# Annexin (ANXA11), Cavia porcellus [H0W1K3]

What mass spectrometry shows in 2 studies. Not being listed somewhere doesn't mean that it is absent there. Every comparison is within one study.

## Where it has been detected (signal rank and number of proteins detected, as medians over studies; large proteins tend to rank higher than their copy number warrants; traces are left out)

  choroid: #420 of 6700 (1 study)
  sclera: #410 of 6100 (1 study)
  retina: #2700 of 6600 (1 study)

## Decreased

  aortic constriction plus isoproterenol heart failure vs sham control — left ventricle free wall of guinea pig hearts — 1.3× (n=4)